== Purkinje neuron-specific Mfn2 knockout versus control in sorted mouse Purkinje neurons at 8 weeks (1 to 199 of 399) ==

Mitofusin 2 (Mfn2) drives fusion of the outer mitochondrial membrane. Its loss in Purkinje neurons disrupts mitochondrial dynamics, causes progressive respiratory chain deficiency and eventually leads to neurodegeneration. YFP-labelled Purkinje neurons were sorted from the cerebellum of 8-week-old knockout and control mice, an advanced stage of the disease.

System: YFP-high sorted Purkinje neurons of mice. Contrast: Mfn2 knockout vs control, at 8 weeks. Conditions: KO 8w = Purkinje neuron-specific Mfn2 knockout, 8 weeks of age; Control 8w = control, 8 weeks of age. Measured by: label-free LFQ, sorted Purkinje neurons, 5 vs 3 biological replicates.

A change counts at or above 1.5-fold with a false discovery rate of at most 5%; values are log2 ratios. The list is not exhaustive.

Of 2498 proteins compared, 203 were higher and 196 lower in “KO 8w” than in “Control 8w”.

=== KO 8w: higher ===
  Bckdk Branched-chain alpha-ketoacid dehydrogenase kinase | +2.8, 5/5 agree
  Acy3 N-acyl-aromatic-L-amino acid amidohydrolase (carboxylate-forming) | +2.6, 4/4 agree
  Shmt2 Serine hydroxymethyltransferase, mitochondrial | +2.5, 5/5 agree
  Ldhd Probable D-lactate dehydrogenase, mitochondrial | +2.5, 5/5 agree
  Trnt1 CCA tRNA nucleotidyltransferase 1, mitochondrial | +2.4, 5/5 agree
  Dusp15 Dual specificity protein phosphatase 15 | +2.3, 2/2 agree
  Aldh18a1 Delta-1-pyrroline-5-carboxylate synthase | +2.3, 5/5 agree
  Dnajc15 DnaJ homolog subfamily C member 15 | +2.2, 5/5 agree
  Aplp1 Amyloid beta precursor like protein 1 | +2.0, 5/5 agree
  Ech1 Delta(3,5)-Delta(2,4)-dienoyl-CoA isomerase, mitochondrial | +1.9, 5/5 agree
  Nrcam Neuronal cell adhesion molecule | +1.8, 5/5 agree
  Pgam5 Serine/threonine-protein phosphatase PGAM5, mitochondrial | +1.8, 5/5 agree
  S100a16 Protein S100-A16 | +1.7, 5/5 agree
  Eml1 Echinoderm microtubule-associated protein-like 1 | +1.7, 5/5 agree
  Fam185a Protein FAM185A | +1.7, 5/5 agree
  Sdhaf2 Succinate dehydrogenase assembly factor 2, mitochondrial | +1.6, 5/5 agree
  Chchd10 Coiled-coil-helix-coiled-coil-helix domain containing 10 | +1.6, 5/5 agree
  Gsn Gelsolin | +1.6, 5/5 agree
  Cox14 Cytochrome c oxidase assembly protein COX14 | +1.6, 5/5 agree
  Scg2 Secretogranin-2 | +1.6, 5/5 agree
  Surf1 Surfeit locus protein 1 | +1.5, 5/5 agree
  Acadsb Short/branched chain specific acyl-CoA dehydrogenase, mitochondrial | +1.5, 5/5 agree
  Lap3 Cytosol aminopeptidase | +1.5, 5/5 agree
  Atp8b4 Phospholipid-transporting ATPase | +1.5, 4/4 agree
  Cpox Oxygen-dependent coproporphyrinogen-III oxidase, mitochondrial | +1.5, 5/5 agree
  Hspa9 Stress-70 protein, mitochondrial | +1.5, 5/5 agree
  Oxct1 Succinyl-CoA:3-ketoacid coenzyme A transferase 1, mitochondrial | +1.4, 5/5 agree
  Ociad2 OCIA domain-containing protein 2 | +1.4, 5/5 agree
  Ears2 Nondiscriminating glutamyl-tRNA synthetase EARS2, mitochondrial | +1.4, 5/5 agree
  Kyat3 Kynurenine--oxoglutarate transaminase 3 | +1.4, 5/5 agree
  Padi2 Protein-arginine deiminase type-2 | +1.4, 5/5 agree
  Trap1 Heat shock protein 75 kDa, mitochondrial | +1.4, 5/5 agree
  Pnpla8 Calcium-independent phospholipase A2-gamma | +1.4, 4/4 agree
  Me1 NADP-dependent malic enzyme | +1.4, 5/5 agree
  Isoc2a Isochorismatase domain-containing protein 2A | +1.4, 5/5 agree
  Gstm7/Gstm2/Gstm4 Glutathione S-transferase Mu 7 | +1.4, 5/5 agree
  Cald1 Caldesmon 1 | +1.3, 5/5 agree
  Lars2 Probable leucine--tRNA ligase, mitochondrial | +1.3, 5/5 agree
  Bckdha 2-oxoisovalerate dehydrogenase subunit alpha, mitochondrial | +1.3, 5/5 agree
  A0A087WQH8 | +1.3, 3/3 agree
  Fabp5 Fatty acid-binding protein 5 | +1.3, 5/5 agree
  Ctsl Procathepsin L | +1.3, 5/5 agree
  Rnh1 Ribonuclease inhibitor | +1.3, 5/5 agree
  Gm20425 | +1.3, 5/5 agree
  Gsto1 Glutathione S-transferase omega-1 | +1.3, 5/5 agree
  Poldip2 Polymerase delta-interacting protein 2 | +1.3, 5/5 agree
  Pde4dip Myomegalin | +1.3, 5/5 agree
  Gpt2 Alanine aminotransferase 2 | +1.3, 4/4 agree
  Cops6 COP9 signalosome complex subunit 6 | +1.3, 5/5 agree
  Pacsin2 Protein kinase C and casein kinase substrate in neurons protein 2 | +1.3, 5/5 agree
  Scg3 Secretogranin-3 | +1.2, 5/5 agree
  Ina Alpha-internexin | +1.2, 5/5 agree
  Me3 NADP-dependent malic enzyme, mitochondrial | +1.2, 5/5 agree
  Edil3 EGF-like repeat and discoidin I-like domain-containing protein 3 | +1.2, 5/5 agree
  Pam16 Mitochondrial import inner membrane translocase subunit TIM16 | +1.2, 5/5 agree
  Grpel1 GrpE protein homolog 1, mitochondrial | +1.2, 5/5 agree
  Glul Glutamine synthetase | +1.2, 5/5 agree
  Serpinb1a Leukocyte elastase inhibitor A | +1.2, 5/5 agree
  Chga Chromogranin-A | +1.2, 5/5 agree
  Pdp2 [Pyruvate dehydrogenase [acetyl-transferring]]-phosphatase 2, mitochondrial | +1.2, 5/5 agree
  Vat1 Synaptic vesicle membrane protein VAT-1 homolog | +1.2, 5/5 agree
  Oat Ornithine aminotransferase, mitochondrial | +1.2, 5/5 agree
  Psmd14 26S proteasome non-ATPase regulatory subunit 14 | +1.2, 5/5 agree
  Dbt Lipoamide acyltransferase component of branched-chain alpha-keto acid dehydrogenase complex, mitochondrial | +1.2, 5/5 agree
  Ctsb Cathepsin B | +1.2, 4/5 agree
  Clpx ATP-dependent clpX-like chaperone, mitochondrial | +1.2, 5/5 agree
  Dync1i2 Cytoplasmic dynein 1 intermediate chain 2 | +1.2, 5/5 agree
  Gfm2 Ribosome-releasing factor 2, mitochondrial | +1.2, 5/5 agree
  Hax1 HCLS1-associated protein X-1 | +1.2, 5/5 agree
  Alkbh7 Alpha-ketoglutarate-dependent dioxygenase alkB homolog 7, mitochondrial | +1.1, 5/5 agree
  Mmab Corrinoid adenosyltransferase MMAB | +1.1, 4/4 agree
  Lonp1 Lon protease homolog, mitochondrial | +1.1, 5/5 agree
  Spg7 Mitochondrial inner membrane m-AAA protease component paraplegin | +1.1, 4/4 agree
  Pck2 Phosphoenolpyruvate carboxykinase [GTP], mitochondrial | +1.1, 5/5 agree
  Nefh Neurofilament heavy polypeptide | +1.1, 5/5 agree
  Itm2b Integral membrane protein 2B | +1.1, 5/5 agree
  Eif3i Eukaryotic translation initiation factor 3 subunit I | +1.1, 5/5 agree
  Pycr2 Pyrroline-5-carboxylate reductase 2 | +1.1, 5/5 agree
  Pmpca Mitochondrial-processing peptidase subunit alpha | +1.1, 5/5 agree
  Sec23a Protein transport protein Sec23A | +1.1, 5/5 agree
  Ppa2 Inorganic pyrophosphatase 2, mitochondrial | +1.1, 5/5 agree
  Nefl Neurofilament light polypeptide | +1.1, 5/5 agree
  Acin1 Apoptotic chromatin condensation inducer in the nucleus | +1.1, 2/2 agree
  Pcbd2 Pterin-4-alpha-carbinolamine dehydratase 2 | +1.1, 5/5 agree
  Hint2 Adenosine 5'-monophosphoramidase HINT2 | +1.1, 5/5 agree
  Msrb2 Methionine-R-sulfoxide reductase B2, mitochondrial | +1.0, 5/5 agree
  Isca2 Iron-sulfur cluster assembly 2 homolog, mitochondrial | +1.0, 5/5 agree
  Aspa Aspartoacylase | +1.0, 5/5 agree
  Aldh1l2 Mitochondrial 10-formyltetrahydrofolate dehydrogenase | +1.0, 5/5 agree
  Pitrm1 Presequence protease, mitochondrial | +1.0, 5/5 agree
  Maip1 m-AAA protease-interacting protein 1, mitochondrial | +1.0, 4/4 agree
  Abcb7 Iron-sulfur clusters transporter ABCB7, mitochondrial | +1.0, 4/4 agree
  Fscn1 Fascin | +1.0, 5/5 agree
  Mipep Mitochondrial intermediate peptidase | +1.0, 5/5 agree
  Ociad1 OCIA domain-containing protein 1 | +1.0, 5/5 agree
  Ptges2 Prostaglandin E synthase 2 | +1.0, 5/5 agree
  Afg3l2 Mitochondrial inner membrane m-AAA protease component AFG3L2 | +1.0, 5/5 agree
  Thbs4 Thrombospondin-4 | +1.0, 5/5 agree
  Lyrm4 LYR motif-containing protein 4 | +1.0, 5/5 agree
  Cmc1 COX assembly mitochondrial protein homolog | +1.0, 5/5 agree

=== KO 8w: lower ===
  Grm1 Metabotropic glutamate receptor 1 | -2.6, 5/5 agree
  Kctd8 BTB/POZ domain-containing protein KCTD8 | -2.5, 5/5 agree
  Shank2 SH3 and multiple ankyrin repeat domains protein 2 | -2.3, 3/3 agree
  Arhgef33 Rho guanine nucleotide exchange factor 33 | -2.3, 5/5 agree
  Dlg4 Disks large homolog 4 | -1.9, 5/5 agree
  Pcdh1 Protocadherin 1 | -1.8, 2/2 agree
  Mprip Myosin phosphatase Rho-interacting protein | -1.8, 5/5 agree
  Cadps2 Calcium-dependent secretion activator 2 | -1.8, 5/5 agree
  Mrpl2 Large ribosomal subunit protein uL2m | -1.7, 5/5 agree
  Gal3st3 Galactose-3-O-sulfotransferase 3 | -1.7, 5/5 agree
  Pacs1 Phosphofurin acidic cluster sorting protein 1 | -1.7, 5/5 agree
  Tm9sf4 Transmembrane 9 superfamily member 4 | -1.7, 5/5 agree
  Cacna1a Voltage-dependent P/Q-type calcium channel subunit alpha-1A | -1.6, 5/5 agree
  Gpr158 Metabotropic glycine receptor | -1.6, 5/5 agree
  Grid2 Glutamate receptor ionotropic, delta-2 | -1.6, 4/4 agree
  Rapgef4 Rap guanine nucleotide exchange factor 4 | -1.5, 5/5 agree
  Slc4a10 Sodium-driven chloride bicarbonate exchanger | -1.5, 5/5 agree
  Gabbr1 Gamma-aminobutyric acid type B receptor subunit 1 | -1.4, 5/5 agree
  Ablim2 Actin-binding LIM protein 2 | -1.4, 5/5 agree
  Rps6ka1 Ribosomal protein S6 kinase alpha-1 | -1.4, 5/5 agree
  Stard10 START domain-containing protein 10 | -1.4, 5/5 agree
  Cask Peripheral plasma membrane protein CASK | -1.4, 5/5 agree
  Atp2c1 Calcium-transporting ATPase type 2C member 1 | -1.3, 5/5 agree
  Rps15 Small ribosomal subunit protein uS19 | -1.3, 5/5 agree
  Crtc1 CREB-regulated transcription coactivator 1 | -1.3, 4/4 agree
  Ap3m2 AP-3 complex subunit mu-2 | -1.3, 5/5 agree
  Cox5b Cytochrome c oxidase subunit 5B, mitochondrial | -1.3, 5/5 agree
  Armh4 Armadillo-like helical domain-containing protein 4 | -1.3, 5/5 agree
  Grid2ip Delphilin | -1.3, 4/4 agree
  Plcl2 Inactive phospholipase C-like protein 2 | -1.3, 4/4 agree
  Shank1 SH3 and multiple ankyrin repeat domains protein 1 | -1.3, 5/5 agree
  Cox6a1 Cytochrome c oxidase subunit 6A1, mitochondrial | -1.2, 5/5 agree
  Pi4ka Phosphatidylinositol 4-kinase alpha | -1.2, 5/5 agree
  Ndufb8 NADH dehydrogenase [ubiquinone] 1 beta subcomplex subunit 8, mitochondrial | -1.2, 5/5 agree
  Cep170 Centrosomal protein of 170 kDa | -1.2, 5/5 agree
  Atcay Caytaxin | -1.2, 5/5 agree
  Svop Synaptic vesicle 2-related protein | -1.2, 5/5 agree
  Atraid All-trans retinoic acid-induced differentiation factor | -1.1, 3/3 agree
  Cyfip2 Cytoplasmic FMR1-interacting protein 2 | -1.1, 5/5 agree
  Clmn Calmin | -1.1, 3/3 agree
  Mical3 [F-actin]-monooxygenase MICAL3 | -1.1, 5/5 agree
  Erc1 ELKS/Rab6-interacting/CAST family member 1 | -1.1, 5/5 agree
  Prune1 Exopolyphosphatase PRUNE1 | -1.1, 4/4 agree
  Mtco2 Cytochrome c oxidase subunit 2 | -1.1, 5/5 agree
  Tmx2 Thioredoxin-related transmembrane protein 2 | -1.1, 5/5 agree
  Grm4 Metabotropic glutamate receptor 4 | -1.1, 5/5 agree
  Camkk2 Calcium/calmodulin-dependent protein kinase kinase 2 | -1.1, 5/5 agree
  Ndufb5 NADH dehydrogenase [ubiquinone] 1 beta subcomplex subunit 5, mitochondrial | -1.1, 5/5 agree
  Rtn1 Reticulon-1 | -1.1, 5/5 agree
  Camsap3 Calmodulin-regulated spectrin-associated protein 3 | -1.1, 4/4 agree
  Pip5k1c Phosphatidylinositol 4-phosphate 5-kinase type-1 gamma | -1.1, 5/5 agree
  Cox7a2 Cytochrome c oxidase subunit 7A2, mitochondrial | -1.1, 5/5 agree
  Kcnc1 Voltage-gated potassium channel KCNC1 | -1.1, 5/5 agree
  Skt Sickle tail protein | -1.1, 5/5 agree
  Ppfia3 Liprin-alpha-3 | -1.1, 5/5 agree
  Cadm3 Cell adhesion molecule 3 | -1.1, 5/5 agree
  Unc13a Protein unc-13 homolog A | -1.0, 5/5 agree
  Cox7c Cytochrome c oxidase subunit 7C, mitochondrial | -1.0, 5/5 agree
  Arhgef7 Rho guanine nucleotide exchange factor 7 | -1.0, 5/5 agree
  Synpr Synaptoporin | -1.0, 5/5 agree
  Ppfia1 Ppfia1 protein | -1.0, 4/4 agree
  Syt12 Synaptotagmin-12 | -1.0, 5/5 agree
  Sh3gl1 Endophilin-A2 | -1.0, 5/5 agree
  Plcb4 Phosphoinositide phospholipase C | -1.0, 5/5 agree
  Ppfia4 Liprin-alpha 4 | -1.0, 5/5 agree
  Sec24b SEC24 homolog B, COPII coat complex component | -1.0, 5/5 agree
  Scn2a Sodium channel protein type 2 subunit alpha | -1.0, 5/5 agree
  Shf Src homology 2 domain containing F | -1.0, 5/5 agree
  Syt3 Synaptotagmin-3 | -1.0, 4/4 agree
  Slc8a1 Sodium/calcium exchanger 1 | -1.0, 5/5 agree
  Ccdc177 Coiled-coil domain-containing protein 177 | -1.0, 3/3 agree
  Cacna2d1 Voltage-dependent calcium channel subunit alpha-2/delta-1 | -1.0, 5/5 agree
  Prrt2 Proline-rich transmembrane protein 2 | -1.0, 5/5 agree
  Cnrip1 CB1 cannabinoid receptor-interacting protein 1 | -1.0, 5/5 agree
  Tmem163 Transmembrane protein 163 | -1.0, 5/5 agree
  Tln2 Talin 2 | -0.9, 5/5 agree
  Nebl LIM zinc-binding domain-containing Nebulette | -0.9, 5/5 agree
  Atp2b4 Plasma membrane calcium-transporting ATPase 4 | -0.9, 5/5 agree
  Slc8a2 Sodium/calcium exchanger 2 | -0.9, 5/5 agree
  Cox6c Cytochrome c oxidase subunit 6C | -0.9, 5/5 agree
  Rims1 Regulating synaptic membrane exocytosis protein 1 | -0.9, 5/5 agree
  Ndufs5 NADH dehydrogenase [ubiquinone] iron-sulfur protein 5 | -0.9, 5/5 agree
  Syap1 Synapse-associated protein 1 | -0.9, 3/3 agree
  Mast1 Microtubule-associated serine/threonine-protein kinase 1 | -0.9, 4/4 agree
  Snca Alpha-synuclein | -0.9, 5/5 agree
  Arhgap21 Rho GTPase-activating protein 21 | -0.9, 5/5 agree
  Gmfb Glia maturation factor beta | -0.9, 5/5 agree
  Syt1 Synaptotagmin-1 | -0.9, 5/5 agree
  Rab6b Ras-related protein Rab-6B | -0.9, 5/5 agree
  Tmem30a Cell cycle control protein 50A | -0.9, 5/5 agree
  Gpm6a Neuronal membrane glycoprotein M6-a | -0.9, 5/5 agree
  Ndufc2 NADH dehydrogenase [ubiquinone] 1 subunit C2 | -0.9, 5/5 agree
  Ndufa6 NADH dehydrogenase [ubiquinone] 1 alpha subcomplex subunit 6 | -0.9, 5/5 agree
  Calb2 Calretinin | -0.9, 5/5 agree
  Cttn Src substrate cortactin | -0.9, 5/5 agree
  Ndufs6 NADH dehydrogenase [ubiquinone] iron-sulfur protein 6, mitochondrial | -0.9, 5/5 agree
  Syngr1 Synaptogyrin-1 | -0.9, 5/5 agree
  Sncb Beta-synuclein | -0.9, 5/5 agree
  Bsn Protein bassoon | -0.9, 5/5 agree

Mitochondrial stress and metabolic enzymes dominate the increases, including Bckdk, Shmt2, Aldh18a1, the chaperone Hspa9, the protease Lonp1 and the anaplerotic enzyme pyruvate carboxylase (Pc). Among the decreases are proteins that define Purkinje neuron synapses and excitability: Grm1, Grid2, Cacna1a, Shank2 and Cadps2.